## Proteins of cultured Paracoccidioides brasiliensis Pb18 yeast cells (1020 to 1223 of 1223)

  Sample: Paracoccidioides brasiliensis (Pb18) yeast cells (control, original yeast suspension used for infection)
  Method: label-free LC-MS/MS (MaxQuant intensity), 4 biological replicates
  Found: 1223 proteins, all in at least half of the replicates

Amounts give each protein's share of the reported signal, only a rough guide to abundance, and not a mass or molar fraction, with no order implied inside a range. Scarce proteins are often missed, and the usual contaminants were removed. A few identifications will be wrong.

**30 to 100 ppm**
LIA1 (Deoxyhypusine hydroxylase) [C1GDR8]; PADG_00215 (Aromatic-L-amino-acid decarboxylase) [C1G025]; PADG_00250 (C2H2-type domain-containing protein) [C1G060]; PADG_00322 (Phosphoribosyltransferase domain-containing protein) [C1G0D2]; PADG_00719 (WD_REPEATS_REGION domain-containing protein) [C1G1H9]; PADG_01021 (ADF-H domain-containing protein) [C1FYZ5]; PADG_01025 (Sacchrp_dh_NADP domain-containing protein) [C1FYZ9]; PADG_01071 (GST N-terminal domain-containing protein) [C1FZ45]; PADG_01424 (IU_nuc_hydro domain-containing protein) [C1G3A8]; PADG_01513 (Uncharacterized protein) [C1G3J7]; PADG_01982 (Pyr_redox_2 domain-containing protein) [C1G4W6]; PADG_02173 (MFS domain-containing protein) [C1G207]; PADG_02192 (Autophagy-related E2-like conjugation enzyme ATG3) [C1G226]; PADG_02318 (Rhomboid domain-containing protein) [C1G2F2]; PADG_02496 (NAK protein kinase) [C1G5P1]; PADG_02555 (RRM domain-containing protein) [C1G5V0]; PADG_02575 (Carrier domain-containing protein) [C1G5X0]; PADG_02625 (4-coumarate-CoA ligase) [C1G620]; PADG_02704 (Squalene monooxygenase) [C1G699]; PADG_03047 (Threonine dehydratase) [C1G792]; PADG_03124 (MFS domain-containing protein) [C1G7G9]; PADG_03242 (CobW/HypB/UreG nucleotide-binding domain-containing protein) [C1G7T7]; PADG_03672 (Cwf19-like C-terminal domain-containing protein) [C1G8T6]; PADG_03721 (Mitochondrial intermediate peptidase) [C1G8Y5].
PADG_04003 (sterol 14alpha-demethylase) [C1G9R7]; PADG_04265 (D-xylulose reductase A) [C1GAH9]; PADG_04340 (DNA-directed RNA polymerase subunit beta) [C1GAQ4]; PADG_04375 (Oxysterol-binding protein) [C1GAT9]; PADG_04460 (CAMK/CAMK1/CAMK1-RCK protein kinase) [C1GB24]; PADG_04729 (ATP synthase subunit d, mitochondrial) [C1GCK7]; PADG_04796 (DNA damage-binding protein 1) [C1GCS4]; PADG_04877 (PCI domain-containing protein) [C1GB76]; PADG_04883 (Protein transport protein SEC24) [C1GB82]; PADG_05018 (RING-type domain-containing protein) [C1GBL7]; PADG_05200 (Nucleoporin Nup82) [C1GD64]; PADG_05229 (Chaperone DnaJ) [C1GD93]; PADG_05367 (3-oxoacyl-[acyl-carrier-protein] synthase) [C1GDN1]; PADG_05392 (Ubiquitin carboxyl-terminal hydrolase) [C1GDQ6]; PADG_05433 (pyridoxal 5'-phosphate synthase) [C1GDU7]; PADG_05462 (Pyridox_oxase_2 domain-containing protein) [C1GDX6]; PADG_05809 (ABC metal ion transporter) [C1GEX3]; PADG_05925 (Mitochondrial thiamine pyrophosphate carrier 1) [C1GF89]; PADG_06103 (Rho-GAP domain-containing protein) [C1GFR7]; PADG_06112 (Phosphoribosylaminoimidazole-succinocarboxamide synthase) [C1GFS6]; PADG_06359 (Bleomycin hydrolase) [C1GGC2]; PADG_06655 (Coatomer subunit delta) [C1GHB9]; PADG_06827 (L-galactono-gamma-lactone oxidase) [C1GHU1]; PADG_07530 (dTMP kinase) [C1GJU4].
PADG_07558 (Ubiquitinyl hydrolase 1) [C1GJX2]; PADG_07979 (Chitin biosynthesis protein CHS5) [C1GKX2]; PADG_08225 (Protein SDS23) [C1GMD9]; PADG_08290 (Diphosphomevalonate decarboxylase) [C1GLP9]; PADG_08363 (WW domain-containing protein) [C1GLX2]; PADG_08559 (Peroxin-1) [C1GMR5]; PADG_08684 (WD_REPEATS_REGION domain-containing protein) [C1GN40]; PADG_11081 (Actin-related protein 8) [A0A0A0HX33]; PADG_11131 (Exonuclease domain-containing protein) [A0A0A0HZA1]; PADG_11765 (NADH dehydrogenase [ubiquinone] 1 alpha subcomplex assembly factor 3) [A0A0A0HUI2]; PADG_11914 (Rhodopsin domain-containing protein) [A0A0A0HRV0]; PADG_11980 (Matrin-type domain-containing protein) [A0A0A0HU55]; PADG_12421 (Nuclear envelope protein) [A0A0A0HQI3]; SEY1 (Protein SEY1) [C1G4S9].

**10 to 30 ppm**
BNA1 (3-hydroxyanthranilate 3,4-dioxygenase) [C1G5P3]; CLU1 (Clustered mitochondria protein homolog) [C1FYQ6]; CYN1 (Cyanate hydratase) [C1FZ35]; LSM4 (U6 snRNA-associated Sm-like protein LSm4) [C1GIS6]; PADG_00168 (CMGC/SRPK protein kinase) [C1FZX8]; PADG_00209 (Guanine deaminase) [C1G019]; PADG_00212 (Hydantoinase A/oxoprolinase domain-containing protein) [C1G022]; PADG_00299 (Calcium/proton exchanger) [C1G0A9]; PADG_00357 (Non-specific serine/threonine protein kinase) [C1G0G7]; PADG_00449 (PWI domain-containing protein) [C1G0Q9]; PADG_00601 (MaoC-like domain-containing protein) [C1G161]; PADG_00679 (MFS domain-containing protein) [C1G1D9]; PADG_00694 (ANK_REP_REGION domain-containing protein) [C1G1F4]; PADG_00735 (Lactam utilization protein lamB) [C1G1J5]; PADG_00848 (DNA-directed RNA polymerases I, II, and III subunit RPABC1) [C1FYH2]; PADG_00968 (Mitochondrial protein Fmp25) [C1FYU2]; PADG_01042 (60S ribosomal export protein NMD3) [C1FZ16]; PADG_01151 (RNA_pol_L_2 domain-containing protein) [C1FZC5].
PADG_01184 (Rho-GAP domain-containing protein) [C1FZF8]; PADG_01241 (NOT2_3_5 domain-containing protein) [C1G2S5]; PADG_01298 (EF hand domain-containing protein) [C1G2Y2]; PADG_01333 (Uncharacterized protein) [C1G317]; PADG_01406 (Phenylalanyl-tRNA synthetase beta subunit) [C1G390]; PADG_01646 (RuvB-like helicase) [C1G3Y0]; PADG_01789 (Anthranilate phosphoribosyltransferase) [C1G4C3]; PADG_01868 (RNA helicase) [C1G4K2]; PADG_01903 (Nucleoporin Nup120/160-domain-containing protein) [C1G4N7]; PADG_02050 (Epimerase domain-containing protein) [C1G534]; PADG_02174 (Geranylgeranyl pyrophosphate synthase) [C1G208]; PADG_02197 (ThiF domain-containing protein) [C1G231]; PADG_02319 (PhoD-like phosphatase domain-containing protein) [C1G2F3]; PADG_02367 (Glycerol-3-phosphate dehydrogenase) [C1G2K1]; PADG_02469 (Dynein intermediate chain, cytosolic) [C1G5L4]; PADG_02510 (WD_REPEATS_REGION domain-containing protein) [C1G5Q5]; PADG_02596 (HDAC_interact domain-containing protein) [C1G5Z1]; PADG_02629 (Rab-GAP TBC domain-containing protein) [C1G624].
PADG_02663 (Homoserine O-acetyltransferase) [C1G658]; PADG_02680 (PH domain-containing protein) [C1G675]; PADG_02724 (Asparagine-rich protein) [C1G6B9]; PADG_02794 (Rho-GAP domain-containing protein) [C1G6I9]; PADG_02795 (TOG domain-containing protein) [C1G6J0]; PADG_02922 (4HBT domain-containing protein) [C1G6W7]; PADG_03004 (Target of rapamycin complex subunit LST8) [C1G749]; PADG_03131 (RNA polymerase II transcription factor B 38 kDa subunit) [C1G7H6]; PADG_03529 (BSD domain-containing protein) [C1G8E3]; PADG_03569 (Autophagy-related protein 13) [C1G8I3]; PADG_03669 (DNL-type domain-containing protein) [C1G8T3]; PADG_03701 (RED_N domain-containing protein) [C1G8W5]; PADG_03998 (Diacylglycerol O-acyltransferase) [C1G9R2]; PADG_04027 (Endoplasmic reticulum-Golgi intermediate compartment protein) [C1G9U1]; PADG_04125 (Mitochondrial presequence protease) [C1GA39]; PADG_04172 (AAA domain-containing protein) [C1GA86]; PADG_04220 (CMGC/CDK/CDK5 protein kinase) [C1GAD4]; PADG_04243 (Transcriptional regulator) [C1GAF7].
PADG_04280 (PKS_ER domain-containing protein) [C1GAJ4]; PADG_04301 (WD_REPEATS_REGION domain-containing protein) [C1GAL5]; PADG_04326 (Protein FYV10) [C1GAP0]; PADG_04343 (Short chain dehydrogenase/reductase) [C1GAQ7]; PADG_04450 (Histone deacetylase) [C1GB14]; PADG_04645 (AGC/NDR/NDR-UNCLASSIFIED protein kinase) [C1GCC3]; PADG_04686 (Gln-synt_C domain-containing protein) [C1GCG4]; PADG_04756 (Far11/STRP C-terminal domain-containing protein) [C1GCN4]; PADG_04929 (DNA damage-binding protein CMR1) [C1GBC8]; PADG_04972 (Uncharacterized protein) [C1GBH1]; PADG_05071 (Aspartate carbamoyltransferase) [C1GBS0]; PADG_05082 (Serine/threonine-protein phosphatase) [C1GBT1]; PADG_05317 (SEC7 domain-containing protein) [C1GDI1]; PADG_05377 (PUM-HD domain-containing protein) [C1GDP1]; PADG_05399 (Pre-mRNA-splicing factor cef1) [C1GDR3]; PADG_05545 (Pre-mRNA-splicing factor ATP-dependent RNA helicase PRP43) [C1GE59]; PADG_05657 (Pyruvate decarboxylase) [C1GEH1]; PADG_05718 (J domain-containing protein) [C1GEN2].
PADG_05775 (DNA helicase) [C1GET9]; PADG_05918 (cystathionine gamma-synthase) [C1GF82]; PADG_05956 (Anucleate primary sterigmata protein B) [C1GFC0]; PADG_05979 (Transcription elongation factor Spt6) [C1GFE3]; PADG_06029 (TFIID_20kDa domain-containing protein) [C1GFJ3]; PADG_06160 (S1 motif domain-containing protein) [C1GFX4]; PADG_06205 (Acid phosphatase) [C1GGY6]; PADG_06301 (Imidazoleglycerol-phosphate dehydratase) [C1GG64]; PADG_06311 (Uncharacterized protein) [C1GG74]; PADG_06329 (TPR_REGION domain-containing protein) [C1GG92]; PADG_06352 (Calcium-binding protein NCS-1) [C1GGB5]; PADG_06432 (Mitochondrial export protein Som1) [C1GGJ5]; PADG_06453 (Uncharacterized protein) [C1GGL6]; PADG_06493 (Phosphoglucomutase) [C1GGQ6]; PADG_06778 (CNH domain-containing protein) [C1GHP2]; PADG_06783 (Uncharacterized protein) [C1GHP7]; PADG_06834 (2-isopropylmalate synthase) [C1GHU8]; PADG_06855 (Dihydroxyacetone kinase) [C1GHW9].
PADG_06891 (Probable vacuolar protein sorting-associated protein 16 homolog) [C1GI05]; PADG_06935 (Phosphatidylinositol 4-kinase) [C1GI49]; PADG_06994 (Mitochondrial thiamine pyrophosphate carrier 1) [C1GIA8]; PADG_07061 (Replication factor C subunit 1) [C1GIH5]; PADG_07073 (MIF4G domain-containing protein) [C1GII7]; PADG_07074 (Uncharacterized protein) [C1GII8]; PADG_07102 (Structural maintenance of chromosomes protein) [C1GIL6]; PADG_07629 (C2H2-type domain-containing protein) [C1GK43]; PADG_07646 (Aminotran_1_2 domain-containing protein) [C1GK60]; PADG_07656 (NEDD8-activating enzyme E1 catalytic subunit) [C1GK70]; PADG_07733 (Arp2/3 complex 34 kDa subunit) [C1GKE7]; PADG_07745 (mRNA 3-end-processing protein yth1) [C1GKF9]; PADG_07752 (Protein phosphatase methylesterase 1) [C1GKG6]; PADG_07846 (DWNN domain-containing protein) [C1GL60]; PADG_08037 (Velvet domain-containing protein) [C1GL30]; PADG_08086 (CENP-C homolog) [C1GLF0]; PADG_08157 (Calcofluor white hypersensitive protein) [C1GM71]; PADG_08283 (SAP domain-containing protein) [C1GLP2].
PADG_08288 (t-SNARE coiled-coil homology domain-containing protein) [C1GLP7]; PADG_08483 (Chromo domain-containing protein) [C1GMJ7]; PADG_08530 (Thymidylate synthase) [C1GMP4]; PADG_08719 (FAD-binding FR-type domain-containing protein) [C1GN84]; PADG_11319 (Mitochondrial zinc maintenance protein 1, mitochondrial) [A0A0A0HV65]; PADG_11375 (Gamma-tubulin) [A0A0A0HWU6]; PADG_11446 (Pyruvate decarboxylase) [A0A0A0HUK5]; PADG_11527 (AB hydrolase-1 domain-containing protein) [A0A0A0HUQ2]; PADG_11664 (DNA helicase) [A0A0A0HUV5]; PADG_11822 (Importin N-terminal domain-containing protein) [A0A0A0HVG2]; TIF6 (Eukaryotic translation initiation factor 6) [C1G686].

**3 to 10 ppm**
COQ4 (Ubiquinone biosynthesis protein COQ4, mitochondrial) [C1GFQ2]; PADG_00130 (Abhydro_lipase domain-containing protein) [C1FZU0]; PADG_01866 (Uncharacterized protein) [C1G4K0]; PADG_01996 (Uncharacterized protein) [C1G4Y0]; PADG_02384 (Delta-aminolevulinic acid dehydratase) [C1G2L8]; PADG_02712 (Decapping enzyme Dcp1) [C1G6A7]; PADG_03271 (MFS domain-containing protein) [C1G7W6]; PADG_03500 (Gamma-ECS) [C1G5D0]; PADG_03695 (Beta-hexosaminidase) [C1G8V9]; PADG_03736 (Tyrosine decarboxylase) [C1G900]; PADG_06319 (Glutamate decarboxylase) [C1GG82]; PADG_07135 (Mitochondrial carrier protein) [C1GIP9]; PADG_07215 (SEC7 domain-containing protein) [C1GIX9]; PADG_07468 (MHD domain-containing protein) [C1GJN2]; PADG_07485 (Altered inheritance of mitochondria protein 6) [C1GJP9]; PADG_07528 (Methylenetetrahydrofolate reductase) [C1GJU2]; PADG_07901 (DNA helicase) [C1GLB5]; PADG_08659 (AAA domain-containing protein) [C1GMZ9]; PADG_12301 (UBA domain-containing protein) [A0A0A0HSI5]; PADG_12412 (HOOK_N domain-containing protein) [A0A0A0HVN6].

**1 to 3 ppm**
PADG_00064 (PX domain-containing protein) [C1FZM4]; PADG_02233 (Pep3_Vps18 domain-containing protein) [C1G267]; PADG_05579 (Mitochondrial thiamine pyrophosphate carrier 1) [C1GE93].